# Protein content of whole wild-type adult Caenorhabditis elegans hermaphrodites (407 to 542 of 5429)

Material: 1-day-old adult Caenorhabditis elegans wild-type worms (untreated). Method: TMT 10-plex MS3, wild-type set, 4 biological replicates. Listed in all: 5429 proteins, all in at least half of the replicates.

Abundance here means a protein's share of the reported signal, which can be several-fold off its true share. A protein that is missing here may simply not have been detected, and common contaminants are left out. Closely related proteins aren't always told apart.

407. gbf-1 Golgi-specific brefeldin A-resistance guanine nucleotide exchange factor 1 homolog [G5EGS5]	0.054%
408. mcm-6 DNA replication licensing factor mcm-6 [P34647]	0.054%
409. vha-6 V-type proton ATPase 116 kDa subunit a 3 [G5EGP4]	0.054%
410. pat-2 Integrin alpha pat-2 [P34446]	0.054%
411. CELE_F23C8.5 Electron transfer flavoprotein subunit beta [Q9TXI4]	0.054%
412. ccdc-47 CCDC (Human Coiled Coil Domain Containing) homolog [Q23382]	0.054%
413. asb-2 ATP synthase F(0) complex subunit B2, mitochondrial [Q19126]	0.054%
414. C30G12.2 DeHydrogenases, Short chain [Q09486]	0.053%
415. uggt-1 UDP-Glucose Glycoprotein glucosylTransferase [Q9GPA0]	0.053%
416. pro-3 Protein SDA1 homolog [Q9NEU2]	0.053%
417. nucl-1 Nucleolin homolog 1 [O45181]	0.053%
418. nog-1 Nucleolar GTP-binding protein 1 [O44411]	0.053%
419. far-2 Fatty-acid and retinol-binding protein 2 [P34383]	0.053%
420. acly-1 Probable ATP-citrate synthase [P53585]	0.053%
421. CELE_Y37E3.8 Large ribosomal subunit protein uL15 [Q9BKU5]	0.053%
422. CELE_Y71H10B.1 Cytosolic purine 5'-nucleotidase [Q86MI3]	0.053%
423. rpl-9 Large ribosomal subunit protein uL6 [Q95Y90]	0.053%
424. rpa-1 Probable replication factor A 73 kDa subunit [Q19537]	0.053%
425. bcat-1 Branched-chain-amino-acid aminotransferase, cytosolic [P54688]	0.053%
426. cct-7 Chaperonin Containing TCP-1 [Q9TZS5]	0.053%
427. hsp-4 Endoplasmic reticulum chaperone BiP homolog [P20163]	0.052%
428. agxt-1 Serine--pyruvate aminotransferase [Q94055]	0.052%
429. isp-1 Cytochrome b-c1 complex subunit Rieske, mitochondrial [O44512]	0.052%
430. nsun-1 26S rRNA (cytosine-C(5))-methyltransferase nsun-1 [Q9TYV5]	0.052%
431. got-1.2 Aspartate aminotransferase, cytoplasmic [Q22067]	0.052%
432. cgh-1 ATP-dependent RNA helicase cgh-1 [Q95YF3]	0.052%
433. rpac-40 RNA Polymerase I/III (A/C) shared subunit [Q9UAY9]	0.052%
434. sip-1 Stress-induced protein 1 [Q20363]	0.052%
435. ampd-1 AMP deaminase [H2KZ19]	0.052%
436. ifp-1 Intermediate filament protein ifp-1 [Q09501]	0.052%
437. usp-14 Ubiquitin carboxyl-terminal hydrolase 14 [Q17361]	0.052%
438. CELE_T09B4.8 Alanine--glyoxylate aminotransferase 2, mitochondrial [O02158]	0.051%
439. K11H3.3 Putative tricarboxylate transport protein, mitochondrial [P34519]	0.051%
440. rnr-1 Ribonucleoside-diphosphate reductase large subunit [Q03604]	0.051%
441. CELE_Y46E12BL.2 Ribosomal RNA-processing protein 12-like conserved domain-containing protein [Q965N8]	0.051%
442. dct-18 DAF-16/FOXO Controlled, germline Tumor affecting [O62277]	0.051%
443. F53E2.2 Actin-depolymerizing factor 1, isoforms a/b [Q07750]	0.051%
444. car-1 Protein LSM14 homolog car-1 [Q9XW17]	0.051%
445. rpl-18 Large ribosomal subunit protein eL18 [O45946]	0.051%
446. mcm-2 DNA helicase [Q9XXI9]	0.051%
447. acox-1.2 Acyl-coenzyme A oxidase acox-1.2 [O62137]	0.051%
448. rme-1 Receptor Mediated Endocytosis [G5ECC3]	0.051%
449. lpd-6 LiPid Depleted [O44991]	0.05%
450. ncs-2 Neuronal calcium sensor 2 [P36609]	0.05%
451. CELE_F46H5.7 AMPK1_CBM domain-containing protein [Q8MQ42]	0.05%
452. adsl-1 Adenylosuccinate lyase [Q21774]	0.05%
453. pgl-1 Uncharacterized protein [Q304E5]	0.05%
454. rpl-31 Large ribosomal subunit protein eL31 [Q9U332]	0.05%
455. acs-13 Fatty Acid CoA Synthetase family [Q9N302]	0.05%
456. vha-5 V-type proton ATPase 116 kDa subunit a 2 [G5EEK9]	0.05%
457. bicd-1 Protein bicaudal D homolog [V6CJ04]	0.05%
458. rps-7 Small ribosomal subunit protein eS7 [Q23312]	0.05%
459. AC3.5 Aminopeptidase-like protein AC3.5 [Q17405]	0.05%
460. mct-6 MonoCarboxylate Transporter family [O17328]	0.05%
461. sax-7 Neuroglian [Q53U87]	0.05%
462. CELE_Y94H6A.10 Ulp1 protease family, C-terminal catalytic domain containing protein [Q75MI6]	0.05%
463. rps-0 Small ribosomal subunit protein uS2 [P46769]	0.05%
464. daf-31 N-alpha-acetyltransferase daf-31 [O61219]	0.05%
465. vha-8 V-type proton ATPase subunit E [Q95X44]	0.05%
466. paa-1 Probable serine/threonine-protein phosphatase PP2A regulatory subunit [Q09543]	0.05%
467. manf-1 Mesencephalic astrocyte-derived neurotrophic factor homolog [Q9N3B0]	0.05%
468. CELE_M153.1 Pyrroline-5-carboxylate reductase [Q21544]	0.049%
469. ngp-1 Nucleolar GTP-binding protein 2 [Q9XXN4]	0.049%
470. nkb-1 Sodium/potassium-transporting ATPase subunit beta-1 [Q93235]	0.049%
471. hsp-75 Heat Shock Protein [Q2L6Y6]	0.049%
472. CELE_W10C8.5 arginine kinase [O45011]	0.049%
473. alh-3 10-formyltetrahydrofolate dehydrogenase [G5ECV9]	0.049%
474. hrde-1 Argonaute protein hrde-1 [Q09249]	0.049%
475. C14H10.3 Pyridoxal-dependent decarboxylase domain-containing protein 1 [B1Q254]	0.049%
476. mccc-2 Probable methylcrotonoyl-CoA carboxylase beta chain, mitochondrial [P34385]	0.049%
477. pmt-1 Phosphoethanolamine N-methyltransferase 1 [Q23552]	0.049%
478. sgt-1 Small Glutamine-rich Tetratrico repeat protein [Q21746]	0.048%
479. rps-9 Small ribosomal subunit protein uS4 [Q20228]	0.048%
480. pab-2 Polyadenylate-binding protein [Q19579]	0.048%
481. yars-1 Tyrosine--tRNA ligase [G5ED95]	0.048%
482. kat-1 Acetyl-CoA acetyltransferase homolog, mitochondrial [Q22100]	0.048%
483. rpl-35 Large ribosomal subunit protein uL29 [P34662]	0.048%
484. lbp-6 Fatty acid-binding protein homolog 6 [O01812]	0.048%
485. CELE_Y55F3AM.13 FH2 domain-containing protein [Q9N362]	0.048%
486. C32F10.8 alanine transaminase [O01685]	0.048%
487. sqd-1 Homologous to Drosophila SQD (Squid) protein [Q8MXR6]	0.048%
488. CELE_F53F4.11 Ribosomal L1 domain-containing protein [Q20720]	0.048%
489. rpn-3 26S proteasome non-ATPase regulatory subunit 3 [Q04908]	0.048%
490. gspd-1 Glucose-6-phosphate 1-dehydrogenase [Q27464]	0.048%
491. tomm-70 Mitochondrial import receptor subunit tomm-70 [Q02335]	0.048%
492. fah-1 Fumarylacetoacetase [Q94272]	0.048%
493. hrp-2 HnRNP A1 homolog [Q9NLD1]	0.047%
494. rpl-18A Large ribosomal subunit protein eL20 [O44480]	0.047%
495. CELE_F44E7.4 Insulin-degrading enzyme [Q8MXK1]	0.047%
496. C42D4.1 SXP/RAL-2 family protein Ani s 5-like cation-binding domain-containing protein [Q18577]	0.047%
497. ruvb-2 RuvB-like 2 [Q9GZH2]	0.047%
498. cey-2 C. Elegans Y-box [P91306]	0.047%
499. dnc-1 DyNactin Complex component [E2JKZ0]	0.047%
500. rpn-9 Proteasome Regulatory Particle, Non-ATPase-like [Q22253]	0.047%
501. crt-1 Calreticulin [P27798]	0.047%
502. npp-14 Nuclear pore complex protein 14 [Q17602]	0.047%
503. CELE_Y71F9AL.9 CUE domain-containing protein [Q9N4I3]	0.047%
504. CELE_Y16B4A.2 Carboxypeptidase [K8ESM2]	0.047%
505. ldh-1 L-lactate dehydrogenase [Q27888]	0.047%
506. pud-2.1 Protein Up-regulated in Daf-2(Gf) [G5EBF3]	0.047%
507. atp-4 ATP synthase subunit [O16517]	0.046%
508. F13E6.1 Uncharacterized protein F13E6.1 [P55326]	0.046%
509. ctsa-1.1 Serine carboxypeptidase ctsa-1.1 [P52717]	0.046%
510. F07F6.4 Uncharacterized protein F07F6.4 [Q09531]	0.046%
511. ran-2 Ran GTPase-activating protein 2 [P34342]	0.046%
512. gldi-11 SURF6 homolog gldi-11 [Q23525]	0.046%
513. upb-1 UreidoPropionase Beta [Q19437]	0.046%
514. tsfm-1 Elongation factor Ts, mitochondrial [Q20819]	0.046%
515. drp-1 Dynamin-1-like protein drp-1 [Q8WQC9]	0.046%
516. rsu-1 Ras SUppressor homolog [Q09497]	0.046%
517. tin-44 Probable mitochondrial import inner membrane translocase subunit tin-44 [O02161]	0.046%
518. tppp-1 Tubulin polymerization-promoting protein homolog [P91127]	0.046%
519. plp-1 Transcriptional activator plp-1 [Q94230]	0.045%
520. cpna-1 Copine family protein 1 [H2KYS8]	0.045%
521. mbf-1 MBF (Multiprotein bridging factor) transcriptional coactivator [Q9XTV4]	0.045%
522. math-33 Ubiquitin carboxyl-terminal hydrolase [N1NTD8]	0.045%
523. srrt-1 Serrate RNA effector molecule homolog [Q966L5]	0.045%
524. hil-5 Histone H1.5 [O01833]	0.045%
525. ech-4 Enoyl-CoA Hydratase [Q09603]	0.045%
526. rpc-1 DNA-directed RNA polymerase subunit [Q18566]	0.045%
527. CELE_T08H10.1 NADP-dependent oxidoreductase domain-containing protein [Q22352]	0.045%
528. CELE_F11C1.5 VWFA domain-containing protein [Q19346]	0.045%
529. T20B12.7 Anamorsin homolog [P41847]	0.045%
530. agl-1 AGL (Amylo-1,6-GLucosidase, 4-alpha-glucanotransferase) glycogen debranching enzyme [O62334]	0.045%
531. alh-13 Probable delta-1-pyrroline-5-carboxylate synthase [P54889]	0.045%
532. rpt-5 26S protease regulatory subunit 6A [O76371]	0.045%
533. daf-22 Non-specific lipid-transfer protein-like 2 [G5EDP2]	0.045%
534. CELE_Y54H5A.2 Protein HGH1 homolog [Q9BL64]	0.044%
535. xpo-2 EXPOrtin (Nuclear export receptor) [Q965V4]	0.044%
536. byn-1 Uncharacterized protein byn-1 [Q20932]	0.044%
537. alx-1 Apoptosis-linked gene 2-interacting protein X 1 [P34552]	0.044%
538. sucg-1 Succinate--CoA ligase [GDP-forming] subunit beta, mitochondrial [P53589]	0.044%
539. xpo-1 EXPOrtin (Nuclear export receptor) [Q23089]	0.044%
540. akap-1 KH domain-containing protein akap-1 [Q09285]	0.044%
541. cpn-1 CPN-1 [G5EFB5]	0.044%
542. col-175 COLlagen [Q18480]	0.044%